Homo sapiens HSPE1, 10 kDa heat shock protein, mitochondrial (entries 1 to 283 of 1417)

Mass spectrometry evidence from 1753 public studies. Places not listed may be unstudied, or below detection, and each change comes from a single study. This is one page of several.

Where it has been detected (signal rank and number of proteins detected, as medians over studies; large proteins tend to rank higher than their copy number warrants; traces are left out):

- PEO1 cells — #2 of 6300 (1 study)
- OV231 cells — #3 of 7200 (1 study)
- OV81.2 cells — #9 of 7200 (1 study)
- kidney tubules — #8 of 5000 (1 study)
- VL-17A cells — #9 of 6100 (1 study)
- gingival epithelial cells — #4 of 1100 (1 study)
- cultured adipocytes — #10 of 6000 (1 study)
- Calu-3 cells — #12 of 7400 (2 studies, 10 to 13)
- HD-MB03 cells — #10 of 4300 (2 studies, 7 to 14)
- H1299 cells — #15 of 7300 (3 studies, 11 to 120)
- 2-cell embryo — #14 of 6100 (1 study)
- C3A cells — #12 of 3400 (1 study)
- cardiac microtissue — #12 of 3300 (1 study)
- A2780 cells — #16 of 6100 (4 studies, 13 to 90)
- OVSAHO cells — #15 of 5000 (1 study)
- germinal vesicle oocytes — #18 of 6000 (1 study)
- stem cell-derived islets — #16 of 4700 (1 study)
- blastocyst — #18 of 5800 (1 study)
- differentiated neurons — #14 of 3200 (1 study)
- Huh7 cells (Homo sapiens with SARS coronavirus) — #20 of 6500 (1 study)
- OVCAR-3 cells — #22 of 7300 (3 studies, 2 to 25)
- induced hepatocytes — #20 of 5900 (1 study)
- KURAMOCHI cells — #19 of 5100 (1 study)
- SK-MEL-147 cells — #24 of 8000 (1 study)
- RPMI-8226 cells — #19 of 4900 (3 studies, 13 to 210)
- IGROV1 cells — #20 of 5200 (1 study)
- HSC-6 cells — #16 of 3200 (1 study)
- leukemic stem/progenitor cells — #25 of 7800 (1 study)
- SK-N-BE(2)-C cells — #20 of 4700 (1 study)
- ES-2 cells — #21 of 4800 (1 study)
- MEG-01 cells — #26 of 7300 (2 studies, 9 to 43)
- CD8+ CAR-T cells — #25 of 6400 (1 study)
- LGG275 astrocytoma cells — #23 of 5300 (1 study)
- jejunal enterocytes — #25 of 6200 (1 study)
- colon cancer cells — #25 of 6100 (1 study)
- iPSC-derived midbrain dopaminergic neurons — #26 of 6800 (2 studies, 22 to 31)
- Huh7 cells (Homo sapiens with MERS coronavirus) — #27 of 6900 (1 study)
- HEK293A cells — #22 of 4400 (1 study)
- H441 cells — #29 of 7600 (3 studies, 25 to 98)
- BLM cells — #30 of 7700 (1 study)
- HCC1937 cells — #22 of 4100 (1 study)
- SK-MEL-2 cells — #28 of 6600 (1 study)
- Huh-7 Lunet cells — #18 of 2700 (1 study)
- mobilized peripheral blood CD34+ cells — #32 of 8300 (1 study)
- CaOV3 cells — #25 of 5000 (1 study)
- trophectoderm-like cells — #33 of 8600 (1 study)
- HepG2 cells — #27 of 5700 (22 studies, middle half 8 to 48)
- BE(2)-C cells — #26 of 5400 (2 studies, 14 to 39)
- QBI-293 cells — #30 of 7000 (1 study)
- NCI-H23 cells — #26 of 5400 (2 studies, 19 to 34)
- liver metastasis — #31 of 7000 (1 study)
- NIH:OVCAR-3 cells — #26 of 4900 (1 study)
- NT2 cells — #29 of 6100 (2 studies, 26 to 32)
- Calu-3 cells (Homo sapiens with Severe acute respiratory syndrome coronavirus 2) — #32 of 7400 (4 studies, 11 to 340)
- iPSC-derived cardiomyocyte differentiation culture — #25 of 4400 (1 study)
- pheochromocytoma cells — #23 of 3600 (1 study)
- H460 cells — #27 of 4800 (2 studies, 10 to 44)
- primary hepatocytes — #28 of 4900 (3 studies, 23 to 43)
- MV4-11 cells — #32 of 6300 (6 studies, 18 to 280)
- hESC-derived organoids — #35 of 7200 (1 study)
- NUGC-4 cells — #20 of 2300 (1 study)
- patient-derived glioblastoma cells — #27 of 4100 (1 study)
- U1 cells (Homo sapiens with Human immunodeficiency virus 1) — #34 of 6400 (1 study)
- endothelial colony forming cells — #39 of 8300 (1 study)
- HT-29 cells — #36 of 7100 (6 studies, 20 to 1600)
- CD4+ CAR-T cells — #31 of 5100 (1 study)
- BeWo b30 cells — #28 of 4000 (1 study)
- intrahepatic cholangiocarcinoma cell lines — #23 of 2700 (1 study)
- LP-1 cells — #41 of 8100 (1 study)
- BT40 cells — #31 of 4600 (1 study)
- Huh7 cells — #38 of 6900 (13 studies, middle half 18 to 130)
- OPM-2 cells — #42 of 8100 (1 study)
- RD cells — #41 of 7700 (2 studies, 22 to 60)
- LX-2 cells — #40 of 7300 (2 studies, 28 to 52)
- HK-2 cells — #32 of 4600 (2 studies, 31 to 33)
- AML cells — #37 of 6000 (3 studies, 33 to 37)
- occipital artery — #31 of 4200 (1 study)
- SU.86.86 cells — #43 of 7900 (1 study)
- OCI cells — #26 of 2900 (1 study)
- A431 cells — #38 of 6200 (4 studies, 12 to 140)
- ventricular zone — #25 of 2600 (1 study)
- Jurkat cells — #36 of 5000 (20 studies, middle half 24 to 100)
- KCNR cells — #47 of 8700 (1 study)
- AGS cells — #37 of 5300 (3 studies, 26 to 53)
- HEL cells — #39 of 5500 (1 study)
- valve interstitial cells — #46 of 7600 (1 study)
- adrenal gland — #42 of 6300 (3 studies, 28 to 150)
- Caco-2 cells — #36 of 4500 (7 studies, 17 to 210)
- MOLM-13 cells — #41 of 5800 (3 studies, 8 to 230)
- brain endothelial cells — #50 of 8500 (1 study)
- kidney endothelial cells — #50 of 8500 (1 study)
- SCC-25 cells — #32 of 3300 (1 study)
- lung endothelial cells — #52 of 8500 (1 study)
- chronic lymphocytic leukemia cells — #35 of 3800 (3 studies, 11 to 270)
- temporal artery — #37 of 4200 (1 study)
- Flp-In 293 cells — #51 of 7700 (1 study)
- proximal tubular epithelial cells — #47 of 6400 (1 study)
- SW1463 cells — #55 of 8600 (1 study)
- pluripotent stem cells — #45 of 5600 (1 study)
- HEK293 Flp-In cells — #55 of 8400 (1 study)
- QH cells — #36 of 3500 (1 study)
- lymphoma cell lines — #58 of 9100 (1 study)
- colon goblet cells — #50 of 6800 (1 study)
- B-ALL cells — #26 of 1800 (1 study)
- SEM cells — #55 of 8100 (1 study)
- HAP1 cells — #52 of 7000 (12 studies, middle half 28 to 290)
- JHOC-5 cells — #51 of 6900 (2 studies, 37 to 65)
- pericytes (Homo sapiens with Severe acute respiratory syndrome coronavirus 2) — #50 of 6500 (1 study)
- brainstem organoids — #34 of 3000 (1 study)
- 293T cells (Homo sapiens with Severe acute respiratory syndrome coronavirus 2) — #54 of 7600 (1 study)
- LPS141 cells — #51 of 6600 (1 study)
- DAOY cells — #48 of 5900 (2 studies, 32 to 65)
- jejunal enteroids — #52 of 6700 (1 study)
- HMEC-1 cells — #37 of 3300 (1 study)
- Hep3B2.1-7 cells — #52 of 6600 (1 study)
- MDA-MB-415 cells — #41 of 4000 (1 study)
- LNCaP AI cells — #53 of 6700 (1 study)
- U251 cells — #48 of 5400 (3 studies, 20 to 640)
- DKFZ-BT40 cells — #49 of 5600 (1 study)
- AMO-1 cells — #42 of 3900 (2 studies)
- induced pluripotent stem cells — #57 of 7200 (19 studies, middle half 38 to 270)
- 22Rv1 cells — #48 of 5100 (9 studies, middle half 10 to 120)
- Panc 10.05 cells — #50 of 5500 (1 study)
- LS174T cells — #46 of 4700 (2 studies, 25 to 68)
- tumor pericytes — #51 of 5600 (1 study)
- RC-K8 cells — #61 of 7800 (1 study)
- Mast97 cells — #66 of 8700 (1 study)
- K562 cells — #54 of 5900 (24 studies, middle half 24 to 170)
- double-positive cells — #54 of 5800 (1 study)
- granulosa cells — #45 of 4000 (4 studies, 17 to 530)
- prostate cancer cells — #48 of 4500 (4 studies, 4 to 170)
- Merkel cell carcinoma xenograft tumor (Homo sapiens with Mus musculus) — #74 of 11000 (1 study)
- cardiac endothelial cells — #66 of 8400 (1 study)
- AC16 cells — #58 of 6500 (2 studies, 37 to 80)
- pancreatic cancer cells — #58 of 6300 (3 studies, 29 to 100)
- MAST109 cells — #69 of 8700 (1 study)
- pericytes (Homo sapiens with Human immunodeficiency virus 1 with Severe acute respiratory syndrome coronavirus 2) — #60 of 6500 (1 study)
- OE33 cells — #50 of 4600 (2 studies, 23 to 78)
- astrocytes (Homo sapiens with Human immunodeficiency virus 1 with Severe acute respiratory syndrome coronavirus 2) — #57 of 5600 (1 study)
- diffuse intrinsic pontine glioma cells — #39 of 2600 (1 study)
- neurons — #58 of 5800 (1 study)
- H1975 cells — #42 of 3000 (1 study)
- MM.1S cells — #58 of 5600 (8 studies, middle half 36 to 140)
- UMRC-2 cells — #38 of 2400 (1 study)
- MFM223 and MDA-MB-231 cells — #65 of 6900 (1 study)
- HCT-15 cells — #60 of 5900 (2 studies, 31 to 89)
- liver endothelial cells — #72 of 8400 (1 study)
- MIA PaCa-2 cells — #56 of 5100 (13 studies, middle half 33 to 210)
- BT-20 cells — #61 of 6000 (2 studies, 45 to 77)
- blood outgrowth endothelial cells — #72 of 8300 (1 study)
- neural progenitor cells — #60 of 5700 (5 studies, 14 to 180)
- H9 embryonic stem cells — #54 of 4600 (1 study)
- gastric cancer cell lines — #70 of 7500 (1 study)
- CuFi-5 cells — #49 of 3700 (1 study)
- outer foreskin — #20 of 600 (1 study)
- melanoma tumor — #43 of 2700 (1 study)
- low-grade serous ovarian carcinoma cell lines — #61 of 5500 (1 study)
- ACH-3P cells — #42 of 2600 (1 study)
- THP-1 cells — #55 of 4400 (19 studies, middle half 26 to 180)
- inner foreskin — #20 of 580 (1 study)
- exocrine pancreas — #64 of 5800 (2 studies, 61 to 66)
- iPSC-derived podocytes — #49 of 3400 (1 study)
- MDA-MB-436 cells — #34 of 1600 (1 study)
- RMG-1 cells — #43 of 2500 (1 study)
- astrocytes (Homo sapiens with Severe acute respiratory syndrome coronavirus 2) — #64 of 5600 (1 study)
- iPSC-derived dopaminergic neurons — #81 of 8800 (1 study)
- TT cells — #78 of 8100 (1 study)
- T-ALL cells — #60 of 4800 (2 studies, 32 to 88)
- jejunal mucosa — #70 of 6400 (1 study)
- A549 cells (Homo sapiens with Influenza A virus) — #74 of 7100 (4 studies, 15 to 900)
- colorectal adenoma — #64 of 5200 (2 studies, 38 to 89)
- LS180 cells — #92 of 11000 (1 study)
- 293T cells — #65 of 5400 (2 studies, 51 to 79)
- induced neurons — #68 of 5900 (5 studies, 14 to 240)
- IMR-32 cells — #50 of 3200 (1 study)
- SNU-387 cells — #71 of 6300 (2 studies, 26 to 120)
- iPSC-derived midbrain progenitor cells — #73 of 6700 (1 study)
- PL45 cells — #45 of 2500 (1 study)
- lung adenocarcinoma cells — #68 of 5600 (3 studies, 9 to 120)
- LNCaP cells — #64 of 5000 (8 studies, middle half 26 to 230)
- nasal epithelium ALI culture (Homo sapiens with Severe acute respiratory syndrome coronavirus 2) — #60 of 4300 (1 study)
- nasal epithelium ALI culture — #60 of 4300 (1 study)
- hepatocyte-like cells — #53 of 3300 (1 study)
- A375R cells — #70 of 5600 (1 study)
- HMy2.C1R cells — #82 of 7700 (1 study)
- iPSC-derived macrophages — #63 of 4500 (4 studies, 19 to 180)
- SK-BR-3 cells — #70 of 5600 (3 studies, 18 to 150)
- embryonic stem cells — #79 of 7100 (6 studies, 22 to 1700)
- Ramos cells — #63 of 4500 (5 studies, 28 to 160)
- HCT116 cells — #66 of 4900 (33 studies, middle half 47 to 150)
- transplanted colon organoids — #65 of 4700 (1 study)
- MCF10A cells — #56 of 3400 (11 studies, middle half 22 to 86)
- PANC-1 and stellate cell co-culture — #45 of 2200 (1 study)
- neuroepithelial stem cells — #55 of 3200 (1 study)
- EA.hy926 cells — #86 of 7900 (2 studies, 78 to 95)
- KYSE-270 cells — #89 of 8300 (1 study)
- EBC-1 cells — #70 of 5000 (2 studies, 50 to 89)
- gingival fibroblasts (Homo sapiens with Human alphaherpesvirus 1) — #71 of 5200 (1 study)
- HepaRG cells — #47 of 2200 (3 studies, 31 to 62)
- HGEK-16 gingival keratinocytes (Homo sapiens with Aggregatibacter aphrophilus with Aggregatibacter actinomycetemcomitans) — #58 of 3300 (1 study)
- HEK293 cells — #74 of 5400 (53 studies, middle half 31 to 210)
- HGEK-16 gingival keratinocytes (Homo sapiens with Aggregatibacter aphrophilus) — #58 of 3300 (1 study)
- COR-L24 cells — #93 of 8500 (1 study)
- Expi293F cells — #59 of 3400 (1 study)
- motor cortex — #56 of 3000 (1 study)
- C1R cells — #48 of 2200 (1 study)
- MD55A3 cells — #89 of 7700 (1 study)
- SUM159PT cells — #76 of 5600 (6 studies, 29 to 400)
- H1792 cells — #55 of 2900 (1 study)
- T-REx-293 cells — #86 of 7100 (2 studies, 17 to 160)
- Huh7 xenograft tumor (Homo sapiens with Mus musculus) — #68 of 4400 (1 study)
- NCI-H2030 cells — #77 of 5600 (2 studies, 30 to 120)
- H1944 cells — #53 of 2700 (1 study)
- SK-MEL-28 cells — #86 of 7000 (2 studies, 18 to 150)
- PANC-1 cells — #64 of 3800 (10 studies, middle half 55 to 80)
- D283 Med cells — #100 of 9600 (1 study)
- cortical plate — #53 of 2600 (1 study)
- medulloblastoma tumor — #95 of 8300 (1 study)
- OMM2.3 cells — #60 of 3300 (1 study)
- cardiac organoids — #76 of 5200 (2 studies, 64 to 89)
- A549-ACE2 cells (Homo sapiens with Severe acute respiratory syndrome-related coronavirus) — #80 of 5700 (1 study)
- 451Lu cells — #67 of 4000 (1 study)
- HL-60 cells — #72 of 4600 (6 studies, 6 to 500)
- Hs 766T cells — #52 of 2400 (2 studies, 49 to 56)
- astrocytes — #68 of 4000 (3 studies, 63 to 200)
- iPSC-derived astrocytes — #89 of 6800 (4 studies, 47 to 250)
- RCC4 cells — #86 of 6300 (1 study)
- PSN1 cells — #100 of 8900 (1 study)
- medulloblastoma — #95 of 7700 (2 studies, 87 to 100)
- SF188 cells — #57 of 2800 (1 study)
- DLD-1 cells — #68 of 3800 (9 studies, middle half 49 to 120)
- SeAx cells — #65 of 3500 (1 study)
- A375 cells — #82 of 5500 (15 studies, middle half 38 to 250)
- A549 cells — #87 of 6200 (31 studies, middle half 57 to 190)
- SK-N-BE(2) cells — #90 of 6600 (2 studies, 8 to 170)
- colon organoids — #65 of 3300 (3 studies, 55 to 150)
- vertebra — #85 of 5700 (1 study)
- SNU-C5 cells (Homo sapiens with Escherichia coli) — #110 of 9100 (1 study)
- hepatic progenitor cells — #67 of 3400 (1 study)
- SNU-C5 cells — #100 of 8000 (1 study)
- OMM2.5 cells — #67 of 3400 (1 study)
- SK-N-SH cells — #67 of 3300 (1 study)
- telencephalic organoids — #90 of 5900 (1 study)
- SUP-T1 cells — #61 of 2700 (2 studies, 34 to 88)
- brain microvascular endothelial cells — #82 of 4900 (5 studies, 66 to 340)
- kidney organoids — #73 of 3800 (2 studies, 40 to 110)
- NB1 cells — #110 of 8300 (2 studies, 18 to 200)
- skull — #78 of 4200 (2 studies, 61 to 94)
- HUVEC — #93 of 6000 (7 studies, 34 to 400)
- SK-MEL-239 cells — #82 of 4700 (1 study)
- SW620 cells — #86 of 5000 (6 studies, 45 to 540)
- mammary xenograft tumor (Homo sapiens with Mus musculus) — #110 of 8100 (1 study)
- iPSC-derived neural stem cells — #47 of 1500 (1 study)
- NCI-H1975 cells — #90 of 5500 (2 studies, 35 to 140)
- sensorimotor cortex — #69 of 3200 (1 study)
- iPSC-derived neural stem cells (Homo sapiens with Zika virus) — #47 of 1500 (1 study)
- CHLA-266 cells — #64 of 2700 (1 study)
- SH-SY5Y cells — #100 of 7100 (16 studies, middle half 54 to 230)
- SW48 cells — #72 of 3400 (1 study)
- HGEK-16 gingival keratinocytes — #69 of 3100 (1 study)
- SUIT-2 cells — #60 of 2300 (2 studies, 53 to 66)
- Caki-2 cells — #57 of 2100 (2 studies, 43 to 71)
- NCI-H838 cells — #70 of 3100 (1 study)
- ACHN cells — #74 of 3400 (1 study)
- HGEK-16 gingival keratinocytes (Homo sapiens with Aggregatibacter actinomycetemcomitans) — #73 of 3300 (1 study)
- SaOS-2 cells — #110 of 7000 (1 study)
- gastric tumor tissue — #50 of 1500 (1 study)
- umbilical vein endothelial cells — #84 of 4100 (6 studies, 30 to 270)
- prostate cancer organoids — #110 of 7100 (1 study)
- ReN-derived astrocytes — #63 of 2300 (1 study)
- HEK293T cells — #90 of 4700 (50 studies, middle half 40 to 180)
- patient-derived tumoroids — #110 of 6600 (1 study)
- MKN45 cells — #65 of 2400 (1 study)
- iPSC-derived neural stem cells (Homo sapiens with Dengue virus) — #51 of 1500 (1 study)
- RH36 cells — #86 of 4300 (1 study)
- OCI-AML3 cells — #87 of 4300 (3 studies, 25 to 280)
- neural stem cells — #120 of 8400 (2 studies, 28 to 220)
- U-937 cells — #93 of 4900 (7 studies, 21 to 240)
- olfactory neuroepithelial cells — #72 of 2900 (1 study)
- NBL-S cells — #83 of 3900 (1 study)
- SU-DIPGXIII cells — #68 of 2600 (1 study)
- NLF cells — #80 of 3600 (1 study)
- THP-1 macrophages — #76 of 3200 (11 studies, middle half 36 to 110)